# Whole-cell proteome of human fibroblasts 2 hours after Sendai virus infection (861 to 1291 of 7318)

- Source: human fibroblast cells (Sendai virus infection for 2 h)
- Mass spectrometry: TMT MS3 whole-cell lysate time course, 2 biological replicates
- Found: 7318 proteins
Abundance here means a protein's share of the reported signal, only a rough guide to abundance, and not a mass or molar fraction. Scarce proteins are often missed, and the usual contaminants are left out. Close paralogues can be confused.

- RABGAP1 Rab GTPase-activating protein 1; 270 ppm
- HOOK3 Protein Hook homolog 3; 270 ppm
- RPL13A Large ribosomal subunit protein uL13; 270 ppm
- TES Testin; 270 ppm
- DDX27 Probable ATP-dependent RNA helicase DDX27; 260 ppm
- ACAP2 Arf-GAP with coiled-coil, ANK repeat and PH domain-containing protein 2; 260 ppm
- APPL2 DCC-interacting protein 13-beta; 260 ppm
- ATAD3B ATPase family AAA domain-containing protein 3B; 260 ppm
- RPL8 Large ribosomal subunit protein uL2; 260 ppm
- EIF3I Eukaryotic translation initiation factor 3 subunit I; 260 ppm
- ACTR1A Alpha-centractin; 260 ppm
- SNX6 Sorting nexin-6; 260 ppm
- MTCL2 Microtubule cross-linking factor 2; 260 ppm
- TRIOBP TRIO and F-actin-binding protein; 260 ppm
- COPS2 COP9 signalosome complex subunit 2; 260 ppm
- VBP1 Prefoldin subunit 3; 260 ppm
- SKIC2 Superkiller complex protein 2; 260 ppm
- CAMSAP2 Calmodulin-regulated spectrin-associated protein 2; 260 ppm
- NDUFS1 NADH-ubiquinone oxidoreductase 75 kDa subunit, mitochondrial; 260 ppm
- ZMYND8 MYND-type zinc finger-containing chromatin reader ZMYND8; 260 ppm
- MRE11 Double-strand break repair protein MRE11; 260 ppm
- CUL5 Cullin-5; 260 ppm
- ITGA3 Integrin alpha-3; 260 ppm
- NUCB1 Nucleobindin-1; 260 ppm
- CDC5L Cell division cycle 5-like protein; 260 ppm
- UTP20 Small subunit processome component 20 homolog; 260 ppm
- TMOD3 Tropomodulin-3; 260 ppm
- NAV1 Neuron navigator 1; 260 ppm
- EHD3 EH domain-containing protein 3; 260 ppm
- HSD17B4 Peroxisomal multifunctional enzyme type 2; 260 ppm
- PICALM Phosphatidylinositol-binding clathrin assembly protein; 260 ppm
- FSTL1 Follistatin-related protein 1; 260 ppm
- MTA2 Metastasis-associated protein MTA2; 260 ppm
- LETM1 Mitochondrial proton/calcium exchanger protein; 260 ppm
- PTGS1 Prostaglandin G/H synthase 1; 260 ppm
- GOLGA5 Golgin subfamily A member 5; 260 ppm
- MTDH Protein LYRIC; 260 ppm
- FXR2 RNA-binding protein FXR2; 250 ppm
- ETF1 Eukaryotic peptide chain release factor subunit 1; 250 ppm
- MCM7 DNA replication licensing factor MCM7; 250 ppm
- TMEM263 Transmembrane protein 263; 250 ppm
- UHRF1 E3 ubiquitin-protein ligase UHRF1; 250 ppm
- PPP1CA Serine/threonine-protein phosphatase PP1-alpha catalytic subunit; 250 ppm
- IPO7 Importin-7; 250 ppm
- BCLAF1 Bcl-2-associated transcription factor 1; 250 ppm
- POTEF POTE ankyrin domain family member F; 250 ppm
- ARPC3 Actin-related protein 2/3 complex subunit 3; 250 ppm
- ATXN2 Ataxin-2; 250 ppm
- RNF20 E3 ubiquitin-protein ligase BRE1A; 250 ppm
- RCC2 Protein RCC2; 250 ppm
- CHAMP1 Chromosome alignment-maintaining phosphoprotein 1; 250 ppm
- PPP2R5D Serine/threonine-protein phosphatase 2A 56 kDa regulatory subunit delta isoform; 250 ppm
- PTPN12 Tyrosine-protein phosphatase non-receptor type 12; 250 ppm
- SHMT2 Serine hydroxymethyltransferase, mitochondrial; 250 ppm
- EHBP1L1 EH domain-binding protein 1-like protein 1; 250 ppm
- PAK2 Serine/threonine-protein kinase PAK 2; 250 ppm
- THUMPD1 THUMP domain-containing protein 1; 250 ppm
- MDH1 Malate dehydrogenase, cytoplasmic; 250 ppm
- EPS15L1 Epidermal growth factor receptor substrate 15-like 1; 250 ppm
- XPO5 Exportin-5; 250 ppm
- ARHGAP18 Rho GTPase-activating protein 18; 250 ppm
- SNRNP70 U1 small nuclear ribonucleoprotein 70 kDa; 250 ppm
- ITSN1 Intersectin-1; 250 ppm
- SBDS Ribosome maturation protein SBDS; 250 ppm
- RPL12 Large ribosomal subunit protein uL11; 250 ppm
- PSMA7 Proteasome subunit alpha type-7; 250 ppm
- ADD1 Alpha-adducin; 250 ppm
- RHOA Transforming protein RhoA; 250 ppm
- H2AX Histone H2AX; 250 ppm
- SH3PXD2B SH3 and PX domain-containing protein 2B; 250 ppm
- KIF23 Kinesin-like protein KIF23; 250 ppm
- BTF3 Transcription factor BTF3; 250 ppm
- IGF2BP1 Insulin-like growth factor 2 mRNA-binding protein 1; 250 ppm
- GBE1 1,4-alpha-glucan-branching enzyme; 250 ppm
- LIG3 DNA ligase 3; 250 ppm
- TMED2 Transmembrane emp24 domain-containing protein 2; 250 ppm
- SQOR Sulfide:quinone oxidoreductase, mitochondrial; 250 ppm
- CDK11B Cyclin-dependent kinase 11B; 250 ppm
- POGLUT3 Protein O-glucosyltransferase 3; 250 ppm
- PDIA6 Protein disulfide-isomerase A6; 250 ppm
- ITGA2 Integrin alpha-2; 250 ppm
- MLEC Malectin; 250 ppm
- STMN1 Stathmin; 250 ppm
- CLASP2 CLIP-associating protein 2; 250 ppm
- AFDN Afadin; 250 ppm
- LMAN1 Protein ERGIC-53; 250 ppm
- SNX1 Sorting nexin-1; 240 ppm
- WDR44 WD repeat-containing protein 44; 240 ppm
- DDX19B ATP-dependent RNA helicase DDX19B; 240 ppm
- SERPINB6 Serpin B6; 240 ppm
- LTN1 E3 ubiquitin-protein ligase listerin; 240 ppm
- PRPF3 U4/U6 small nuclear ribonucleoprotein Prp3; 240 ppm
- ACAN Aggrecan core protein; 240 ppm
- CUL2 Cullin-2; 240 ppm
- SMTN Smoothelin; 240 ppm
- ACAT1 Acetyl-CoA acetyltransferase, mitochondrial; 240 ppm
- FBLN1 Fibulin-1; 240 ppm
- SLC25A4 ADP/ATP translocase 1; 240 ppm
- PCYT1A Choline-phosphate cytidylyltransferase A; 240 ppm
- PITPNB Phosphatidylinositol transfer protein beta isoform; 240 ppm
- STAG2 Cohesin subunit SA-2; 240 ppm
- PHF3 PHD finger protein 3; 240 ppm
- NEMF Ribosome quality control complex subunit NEMF; 240 ppm
- RPL27 Large ribosomal subunit protein eL27; 240 ppm
- TAF15 TATA-binding protein-associated factor 2N; 240 ppm
- GLRX3 Glutaredoxin-3; 240 ppm
- APEH Acylamino-acid-releasing enzyme; 240 ppm
- NIBAN1 Protein Niban 1; 240 ppm
- NEK7 Serine/threonine-protein kinase Nek7; 240 ppm
- UPF2 Regulator of nonsense transcripts 2; 240 ppm
- SEPTIN10 Septin-10; 240 ppm
- MAP2K3 Dual specificity mitogen-activated protein kinase kinase 3; 240 ppm
- CCDC47 PAT complex subunit CCDC47; 240 ppm
- PARP14 Protein mono-ADP-ribosyltransferase PARP14; 240 ppm
- ARFGEF1 Brefeldin A-inhibited guanine nucleotide-exchange protein 1; 240 ppm
- USP24 Ubiquitin carboxyl-terminal hydrolase 24; 240 ppm
- VCPIP1 Deubiquitinating protein VCPIP1; 240 ppm
- RRP12 RRP12-like protein; 240 ppm
- ZFYVE16 Zinc finger FYVE domain-containing protein 16; 240 ppm
- NAPG Gamma-soluble NSF attachment protein; 240 ppm
- MYPN Myopalladin; 240 ppm
- DHX36 ATP-dependent DNA/RNA helicase DHX36; 240 ppm
- CEMIP Cell migration-inducing and hyaluronan-binding protein; 240 ppm
- PITPNA Phosphatidylinositol transfer protein alpha isoform; 240 ppm
- AFG2A ATPase family gene 2 protein homolog A; 240 ppm
- PLCB3 1-phosphatidylinositol 4,5-bisphosphate phosphodiesterase beta-3; 240 ppm
- OSBPL3 Oxysterol-binding protein-related protein 3; 240 ppm
- SUCLG2 Succinate--CoA ligase [GDP-forming] subunit beta, mitochondrial; 240 ppm
- CAMK2D Calcium/calmodulin-dependent protein kinase type II subunit delta; 240 ppm
- AHNAK2 Protein AHNAK2; 240 ppm
- LAMA4 Laminin subunit alpha-4; 240 ppm
- HNRNPAB Heterogeneous nuclear ribonucleoprotein A/B; 240 ppm
- RNMT mRNA cap guanine-N(7) methyltransferase; 240 ppm
- PAICS Bifunctional phosphoribosylaminoimidazole carboxylase/phosphoribosylaminoimidazole succinocarboxamide synthetase; 230 ppm
- ILF2 Interleukin enhancer-binding factor 2; 230 ppm
- RCN1 Reticulocalbin-1; 230 ppm
- NHLRC2 NHL repeat-containing protein 2; 230 ppm
- TUBA1C Tubulin alpha-1C chain; 230 ppm
- BASP1 Brain acid soluble protein 1; 230 ppm
- ARID1A AT-rich interactive domain-containing protein 1A; 230 ppm
- OGA Protein O-GlcNAcase; 230 ppm
- SCIN Scinderin; 230 ppm
- UBE2V1 Ubiquitin-conjugating enzyme E2 variant 1; 230 ppm
- PDLIM1 PDZ and LIM domain protein 1; 230 ppm
- U2AF1 Splicing factor U2AF 35 kDa subunit; 230 ppm
- GPD2 Glycerol-3-phosphate dehydrogenase, mitochondrial; 230 ppm
- ERLIN1 Erlin-1; 230 ppm
- COL14A1 Collagen alpha-1(XIV) chain; 230 ppm
- THOP1 Thimet oligopeptidase; 230 ppm
- THBS2 Thrombospondin-2; 230 ppm
- SIPA1L1 Signal-induced proliferation-associated 1-like protein 1; 230 ppm
- PLAA Phospholipase A-2-activating protein; 230 ppm
- PSME2 Proteasome activator complex subunit 2; 230 ppm
- KIF5A Kinesin heavy chain isoform 5A; 230 ppm
- SYNJ2 Synaptojanin-2; 230 ppm
- STAU1 Double-stranded RNA-binding protein Staufen homolog 1; 230 ppm
- CPD Carboxypeptidase D; 230 ppm
- AGL Glycogen debranching enzyme; 230 ppm
- RB1 Retinoblastoma-associated protein; 230 ppm
- NHERF2 Na(+)/H(+) exchange regulatory cofactor NHE-RF2; 230 ppm
- ZC3HAV1 Zinc finger CCCH-type antiviral protein 1; 230 ppm
- OGT UDP-N-acetylglucosamine--peptide N-acetylglucosaminyltransferase 110 kDa subunit; 230 ppm
- ARHGAP17 Rho GTPase-activating protein 17; 230 ppm
- ELAC2 Zinc phosphodiesterase ELAC protein 2; 230 ppm
- DYNC1I2 Cytoplasmic dynein 1 intermediate chain 2; 230 ppm
- ARFGAP3 ADP-ribosylation factor GTPase-activating protein 3; 230 ppm
- STRAP Serine-threonine kinase receptor-associated protein; 230 ppm
- DIAPH3 Protein diaphanous homolog 3; 230 ppm
- POLR2B DNA-directed RNA polymerase II subunit RPB2; 230 ppm
- S100A11 Protein S100-A11; 230 ppm
- ADA Adenosine deaminase; 230 ppm
- RPS13 Small ribosomal subunit protein uS15; 230 ppm
- PRP4K Serine/threonine-protein kinase PRP4 homolog; 230 ppm
- PARVA Alpha-parvin; 230 ppm
- PSMA3 Proteasome subunit alpha type-3; 230 ppm
- GALNT2 Polypeptide N-acetylgalactosaminyltransferase 2; 230 ppm
- ACBD3 Golgi resident protein GCP60; 230 ppm
- ATP5F1C ATP synthase F(1) complex subunit gamma, mitochondrial; 230 ppm
- STOM Stomatin; 230 ppm
- DBI Acyl-CoA-binding protein; 230 ppm
- PSMA4 Proteasome subunit alpha type-4; 230 ppm
- COTL1 Coactosin-like protein; 230 ppm
- ZFR Zinc finger RNA-binding protein; 230 ppm
- ANXA7 Annexin A7; 230 ppm
- PPA1 Inorganic pyrophosphatase; 230 ppm
- PACSIN2 Protein kinase C and casein kinase substrate in neurons protein 2; 230 ppm
- BPTF Nucleosome-remodeling factor subunit BPTF; 230 ppm
- FBLN2 Fibulin-2; 230 ppm
- NT5E 5'-nucleotidase; 230 ppm
- PPP1R7 Protein phosphatase 1 regulatory subunit 7; 230 ppm
- NNMT Nicotinamide N-methyltransferase; 230 ppm
- ATP13A1 Endoplasmic reticulum transmembrane helix translocase; 230 ppm
- ABCD3 ATP-binding cassette sub-family D member 3; 230 ppm
- MAP2K2 Dual specificity mitogen-activated protein kinase kinase 2; 230 ppm
- RTN4 Reticulon-4; 230 ppm
- PRPF40A Pre-mRNA-processing factor 40 homolog A; 230 ppm
- LOXL2 Lysyl oxidase homolog 2; 230 ppm
- SMARCC1 SWI/SNF complex subunit SMARCC1; 230 ppm
- RPL36 Large ribosomal subunit protein eL36; 230 ppm
- SLC25A3 Solute carrier family 25 member 3; 230 ppm
- ARPC5 Actin-related protein 2/3 complex subunit 5; 230 ppm
- AP1B1 AP-1 complex subunit beta-1; 230 ppm
- DYNC1LI2 Cytoplasmic dynein 1 light intermediate chain 2; 230 ppm
- NCOA7 Nuclear receptor coactivator 7; 230 ppm
- EIF4H Eukaryotic translation initiation factor 4H; 220 ppm
- VDAC2 Non-selective voltage-gated ion channel VDAC2; 220 ppm
- PNPLA6 Patatin-like phospholipase domain-containing protein 6; 220 ppm
- PI4KA Phosphatidylinositol 4-kinase alpha; 220 ppm
- MSH2 DNA mismatch repair protein Msh2; 220 ppm
- PRDX5 Peroxiredoxin-5, mitochondrial; 220 ppm
- DOCK11 Dedicator of cytokinesis protein 11; 220 ppm
- RPL18 Large ribosomal subunit protein eL18; 220 ppm
- SVIL Supervillin; 220 ppm
- HBS1L HBS1-like protein; 220 ppm
- TARDBP TAR DNA-binding protein 43; 220 ppm
- CTTNBP2NL CTTNBP2 N-terminal-like protein; 220 ppm
- EXOSC10 Exosome complex component 10; 220 ppm
- NAT10 RNA cytidine acetyltransferase; 220 ppm
- PAPSS1 Bifunctional 3'-phosphoadenosine 5'-phosphosulfate synthase 1; 220 ppm
- POLA1 DNA polymerase alpha catalytic subunit; 220 ppm
- NSFL1C NSFL1 cofactor p47; 220 ppm
- EIF2AK2 Interferon-induced, double-stranded RNA-activated protein kinase; 220 ppm
- PRKCA Protein kinase C alpha type; 220 ppm
- LIMS1 LIM and senescent cell antigen-like-containing domain protein 1; 220 ppm
- GOT2 Aspartate aminotransferase, mitochondrial; 220 ppm
- KPNA1 Importin subunit alpha-5; 220 ppm
- ASNS Asparagine synthetase [glutamine-hydrolyzing]; 220 ppm
- RALY RNA-binding protein Raly; 220 ppm
- AFG3L2 Mitochondrial inner membrane m-AAA protease component AFG3L2; 220 ppm
- NUP155 Nuclear pore complex protein Nup155; 220 ppm
- PUM1 Pumilio homolog 1; 220 ppm
- WNT5A Protein Wnt-5a; 220 ppm
- PTPN23 Tyrosine-protein phosphatase non-receptor type 23; 220 ppm
- FBL rRNA 2'-O-methyltransferase fibrillarin; 220 ppm
- RBM14 RNA-binding protein 14; 220 ppm
- PLXNA1 Plexin-A1; 220 ppm
- CD109 CD109 antigen; 220 ppm
- IK Protein Red; 220 ppm
- TBC1D2 TBC1 domain family member 2A; 220 ppm
- RBM10 RNA-binding protein 10; 220 ppm
- UTP14A U3 small nucleolar RNA-associated protein 14 homolog A; 220 ppm
- CDC73 Parafibromin; 220 ppm
- DLD Dihydrolipoyl dehydrogenase, mitochondrial; 220 ppm
- RPL9 Large ribosomal subunit protein uL6; 220 ppm
- RCN2 Reticulocalbin-2; 220 ppm
- FBLIM1 Filamin-binding LIM protein 1; 220 ppm
- CARMIL1 F-actin-uncapping protein LRRC16A; 220 ppm
- ITGA5 Integrin alpha-5; 220 ppm
- KIF1B Kinesin-like protein KIF1B; 220 ppm
- NACA Nascent polypeptide-associated complex subunit alpha, muscle-specific form; 220 ppm
- CAPNS1 Calpain small subunit 1; 220 ppm
- DDX24 ATP-dependent RNA helicase DDX24; 220 ppm
- RABEP1 Rab GTPase-binding effector protein 1; 220 ppm
- PPP6R3 Serine/threonine-protein phosphatase 6 regulatory subunit 3; 220 ppm
- LRPAP1 Alpha-2-macroglobulin receptor-associated protein; 220 ppm
- PML Protein PML; 220 ppm
- IARS2 Isoleucine--tRNA ligase, mitochondrial; 220 ppm
- TAOK3 Serine/threonine-protein kinase TAO3; 220 ppm
- NSD2 Histone-lysine N-methyltransferase NSD2; 220 ppm
- POLDIP3 Polymerase delta-interacting protein 3; 220 ppm
- RPS8 Small ribosomal subunit protein eS8; 220 ppm
- SNTB2 Beta-2-syntrophin; 220 ppm
- ERP29 Endoplasmic reticulum resident protein 29; 220 ppm
- PKN2 Serine/threonine-protein kinase N2; 220 ppm
- ARHGEF1 Rho guanine nucleotide exchange factor 1; 220 ppm
- NFKB1 Nuclear factor NF-kappa-B p105 subunit; 220 ppm
- PRKAR2A cAMP-dependent protein kinase type II-alpha regulatory subunit; 220 ppm
- NSDHL Sterol-4-alpha-carboxylate 3-dehydrogenase, decarboxylating; 220 ppm
- PRDX2 Peroxiredoxin-2; 210 ppm
- SUN2 SUN domain-containing protein 2; 210 ppm
- COPS5 COP9 signalosome complex subunit 5; 210 ppm
- FTO Alpha-ketoglutarate-dependent dioxygenase FTO; 210 ppm
- MOV10 Helicase MOV-10; 210 ppm
- GFM1 Elongation factor G, mitochondrial; 210 ppm
- DDX18 ATP-dependent RNA helicase DDX18; 210 ppm
- PHLDB2 Pleckstrin homology-like domain family B member 2; 210 ppm
- USP10 Ubiquitin carboxyl-terminal hydrolase 10; 210 ppm
- RPL27A Large ribosomal subunit protein uL15; 210 ppm
- MCAM Cell surface glycoprotein MUC18; 210 ppm
- DIS3 Exosome complex exonuclease RRP44; 210 ppm
- FARP1 FERM, ARHGEF and pleckstrin domain-containing protein 1; 210 ppm
- NMT1 Glycylpeptide N-tetradecanoyltransferase 1; 210 ppm
- COL18A1 Collagen alpha-1(XVIII) chain; 210 ppm
- DPP9 Dipeptidyl peptidase 9; 210 ppm
- EIF3L Eukaryotic translation initiation factor 3 subunit L; 210 ppm
- CCDC6 Coiled-coil domain-containing protein 6; 210 ppm
- MDC1 Mediator of DNA damage checkpoint protein 1; 210 ppm
- GAK Cyclin-G-associated kinase; 210 ppm
- PLCG1 1-phosphatidylinositol 4,5-bisphosphate phosphodiesterase gamma-1; 210 ppm
- USP15 Ubiquitin carboxyl-terminal hydrolase 15; 210 ppm
- EFHD2 EF-hand domain-containing protein D2; 210 ppm
- BUB3 Mitotic checkpoint protein BUB3; 210 ppm
- NCAPH Condensin complex subunit 2; 210 ppm
- FGD4 FYVE, RhoGEF and PH domain-containing protein 4; 210 ppm
- GREM1 Gremlin-1; 210 ppm
- TCEAL3 Transcription elongation factor A protein-like 3; 210 ppm
- GRIPAP1 GRIP1-associated protein 1; 210 ppm
- KIAA1217 Sickle tail protein homolog; 210 ppm
- PFKL ATP-dependent 6-phosphofructokinase, liver type; 210 ppm
- ECI2 Enoyl-CoA delta isomerase 2; 210 ppm
- PCK2 Phosphoenolpyruvate carboxykinase [GTP], mitochondrial; 210 ppm
- UMPS Uridine 5'-monophosphate synthase; 210 ppm
- CYFIP2 Cytoplasmic FMR1-interacting protein 2; 210 ppm
- APMAP Adipocyte plasma membrane-associated protein; 210 ppm
- RPS11 Small ribosomal subunit protein uS17; 210 ppm
- ARHGAP5 Rho GTPase-activating protein 5; 210 ppm
- GAPVD1 GTPase-activating protein and VPS9 domain-containing protein 1; 210 ppm
- RPAP3 RNA polymerase II-associated protein 3; 210 ppm
- PGM2 Phosphopentomutase; 210 ppm
- INPPL1 Phosphatidylinositol 3,4,5-trisphosphate 5-phosphatase 2; 210 ppm
- FAP Prolyl endopeptidase FAP; 210 ppm
- HLA-A HLA class I histocompatibility antigen, A alpha chain; 210 ppm
- TXNL1 Thioredoxin-like protein 1; 210 ppm
- FMC1 Protein FMC1 homolog; 210 ppm
- KIFBP KIF-binding protein; 210 ppm
- AP1G1 AP-1 complex subunit gamma-1; 210 ppm
- SEC24C Protein transport protein Sec24C; 210 ppm
- SIN3A Paired amphipathic helix protein Sin3a; 210 ppm
- RPL13 Large ribosomal subunit protein eL13; 210 ppm
- RFTN1 Raftlin; 210 ppm
- MYL9 Myosin regulatory light polypeptide 9; 210 ppm
- PSMB7 Proteasome subunit beta type-7; 210 ppm
- PPP1R13L RelA-associated inhibitor; 210 ppm
- TJP2 Tight junction protein 2; 210 ppm
- ADSL Adenylosuccinate lyase; 210 ppm
- DDR2 Discoidin domain-containing receptor 2; 210 ppm
- PTK2 Focal adhesion kinase 1; 210 ppm
- COG4 Conserved oligomeric Golgi complex subunit 4; 210 ppm
- TRIP10 Cdc42-interacting protein 4; 210 ppm
- COPS3 COP9 signalosome complex subunit 3; 210 ppm
- EIF3H Eukaryotic translation initiation factor 3 subunit H; 210 ppm
- VPS4B Vacuolar protein sorting-associated protein 4B; 210 ppm
- CHD3 Chromodomain-helicase-DNA-binding protein 3; 210 ppm
- TUBB Tubulin beta chain; 210 ppm
- EFL1 Elongation factor-like GTPase 1; 210 ppm
- MANF Mesencephalic astrocyte-derived neurotrophic factor; 210 ppm
- ADK Adenosine kinase; 210 ppm
- PHB1 Prohibitin 1; 210 ppm
- CPSF1 Cleavage and polyadenylation specificity factor subunit 1; 200 ppm
- TGFB1I1 Transforming growth factor beta-1-induced transcript 1 protein; 200 ppm
- STT3A Dolichyl-diphosphooligosaccharide--protein glycosyltransferase subunit STT3A; 200 ppm
- PNPT1 Polyribonucleotide nucleotidyltransferase 1, mitochondrial; 200 ppm
- UAP1 UDP-N-acetylhexosamine pyrophosphorylase; 200 ppm
- TRIM25 E3 ubiquitin/ISG15 ligase TRIM25; 200 ppm
- RAB6A Ras-related protein Rab-6A; 200 ppm
- SRP9 Signal recognition particle 9 kDa protein; 200 ppm
- EIF3G Eukaryotic translation initiation factor 3 subunit G; 200 ppm
- DKC1 H/ACA ribonucleoprotein complex subunit DKC1; 200 ppm
- PEAK1 Inactive tyrosine-protein kinase PEAK1; 200 ppm
- TPD52L2 Tumor protein D54; 200 ppm
- SRI Sorcin; 200 ppm
- MICALL1 MICAL-like protein 1; 200 ppm
- TDRD7 Tudor domain-containing protein 7; 200 ppm
- RTF1 RNA polymerase-associated protein RTF1 homolog; 200 ppm
- JPT1 Jupiter microtubule associated homolog 1; 200 ppm
- S100A4 Protein S100-A4; 200 ppm
- REXO2 Oligoribonuclease, mitochondrial; 200 ppm
- ETFB Electron transfer flavoprotein subunit beta; 200 ppm
- ADSS2 Adenylosuccinate synthetase isozyme 2; 200 ppm
- TWF1 Twinfilin-1; 200 ppm
- ME1 NADP-dependent malic enzyme; 200 ppm
- MYO10 Unconventional myosin-X; 200 ppm
- BANF1 Barrier-to-autointegration factor; 200 ppm
- EGFR Epidermal growth factor receptor; 200 ppm
- HNRNPF Heterogeneous nuclear ribonucleoprotein F; 200 ppm
- CDC27 Cell division cycle protein 27 homolog; 200 ppm
- IRF2BPL Probable E3 ubiquitin-protein ligase IRF2BPL; 200 ppm
- HMGB2 High mobility group protein B2; 200 ppm
- GSS Glutathione synthetase; 200 ppm
- ERH Enhancer of rudimentary homolog; 200 ppm
- FAM50A Protein FAM50A; 200 ppm
- PEPD Xaa-Pro dipeptidase; 200 ppm
- ATP5PO ATP synthase peripheral stalk subunit OSCP, mitochondrial; 200 ppm
- DLG5 Disks large homolog 5; 200 ppm
- MICAL1 [F-actin]-monooxygenase MICAL1; 200 ppm
- ANKHD1 Ankyrin repeat and KH domain-containing protein 1; 200 ppm
- SH3BP4 SH3 domain-binding protein 4; 200 ppm
- NXF1 Nuclear RNA export factor 1; 200 ppm
- UFD1 Ubiquitin recognition factor in ER-associated degradation protein 1; 200 ppm
- ZC3H18 Zinc finger CCCH domain-containing protein 18; 200 ppm
- CAT Catalase; 200 ppm
- FLOT1 Flotillin-1; 200 ppm
- RBM6 RNA-binding protein 6; 200 ppm
- MMP14 Matrix metalloproteinase-14; 200 ppm
- GNAI2 Guanine nucleotide-binding protein G(i) subunit alpha-2; 200 ppm
- SF3A3 Splicing factor 3A subunit 3; 200 ppm
- ATP6V1E1 V-type proton ATPase subunit E 1; 200 ppm
- NAMPT Nicotinamide phosphoribosyltransferase; 200 ppm
- RPS17 Small ribosomal subunit protein eS17; 200 ppm
- MAP7D1 MAP7 domain-containing protein 1; 200 ppm
- HSDL2 Hydroxysteroid dehydrogenase-like protein 2; 200 ppm
- PGK2 Phosphoglycerate kinase 2; 200 ppm
- RPLP2 Large ribosomal subunit protein P2; 200 ppm
- SPART Spartin; 200 ppm
- ETFA Electron transfer flavoprotein subunit alpha, mitochondrial; 200 ppm
- AKAP11 A-kinase anchor protein 11; 200 ppm
- VPS35L VPS35 endosomal protein-sorting factor-like; 200 ppm
- EIF4E Eukaryotic translation initiation factor 4E; 200 ppm
- RNH1 Ribonuclease inhibitor; 200 ppm
- SPEN Msx2-interacting protein; 200 ppm
- PDGFRB Platelet-derived growth factor receptor beta; 200 ppm
- DLST Dihydrolipoyllysine-residue succinyltransferase component of 2-oxoglutarate dehydrogenase complex, mitochondrial; 200 ppm
- TBC1D9B TBC1 domain family member 9B; 200 ppm
- ARHGEF10 Rho guanine nucleotide exchange factor 10; 200 ppm
- HDGFL2 Hepatoma-derived growth factor-related protein 2; 200 ppm
- EIF3M Eukaryotic translation initiation factor 3 subunit M; 200 ppm
- ECE1 Endothelin-converting enzyme 1; 200 ppm
- NEK9 Serine/threonine-protein kinase Nek9; 200 ppm
- KIF13A Kinesin-like protein KIF13A; 200 ppm
- CPNE3 Copine-3; 200 ppm
- WASF2 Actin-binding protein WASF2; 200 ppm
- WDR11 WD repeat-containing protein 11; 200 ppm
- FTSJ3 pre-rRNA 2'-O-ribose RNA methyltransferase FTSJ3; 200 ppm
- SNX12 Sorting nexin-12; 200 ppm
- CYFIP1 Cytoplasmic FMR1-interacting protein 1; 200 ppm
- PPP1R9B Neurabin-2; 200 ppm
- SCYL1 N-terminal kinase-like protein; 200 ppm
- NF1 Neurofibromin; 200 ppm
- BAG2 BAG family molecular chaperone regulator 2; 190 ppm
- TMEM43 Transmembrane protein 43; 190 ppm
- DECR1 2,4-dienoyl-CoA reductase [(3E)-enoyl-CoA-producing], mitochondrial; 190 ppm
- PPME1 Protein phosphatase methylesterase 1; 190 ppm
- EPHA2 Ephrin type-A receptor 2; 190 ppm
- DICER1 Endoribonuclease Dicer; 190 ppm
- SOD1 Superoxide dismutase [Cu-Zn]; 190 ppm
- PDIA5 Protein disulfide-isomerase A5; 190 ppm
- ATRX Transcriptional regulator ATRX; 190 ppm
- SPTLC1 Serine palmitoyltransferase 1; 190 ppm
- UBE2L3 Ubiquitin-conjugating enzyme E2 L3; 190 ppm
- MACROH2A1 Core histone macro-H2A.1; 190 ppm
- DNMBP Dynamin-binding protein; 190 ppm